Effect of harringtonine ribosome runoff on the polysome-fraction proteome of rat cortical neurons

Mature rat cortical neurons in culture were treated for 10 minutes with harringtonine, which stops new rounds of translation initiation so that elongating ribosomes finish their mRNAs and fall off. Cycloheximide was then added to freeze the remaining ribosomes, and the pelleted polysome fraction was compared with that of neurons treated with cycloheximide alone. Proteins were identified using human sequences.

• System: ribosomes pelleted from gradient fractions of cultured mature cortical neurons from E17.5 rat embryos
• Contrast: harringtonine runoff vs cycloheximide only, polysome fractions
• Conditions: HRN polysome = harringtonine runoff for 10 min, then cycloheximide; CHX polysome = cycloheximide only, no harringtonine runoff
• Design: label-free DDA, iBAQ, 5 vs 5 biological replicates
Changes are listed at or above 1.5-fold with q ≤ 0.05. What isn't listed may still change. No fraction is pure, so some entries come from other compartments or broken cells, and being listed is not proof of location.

Of 702 proteins compared, none was higher and 2 lower in “HRN polysome” than in “CHX polysome”.

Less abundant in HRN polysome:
• Nascent polypeptide-associated complex subunit alpha (NACA)	4.4×
• Ras GTPase-activating protein-binding protein 2 (G3BP2)	3.5×

NACA, part of the complex that meets nascent chains as they leave the ribosome, is lower in polysomes after runoff, fitting a loss of actively translating ribosomes. Ribosomal proteins overall fall only modestly, in line with many ribosomes remaining in the heavy fractions after runoff.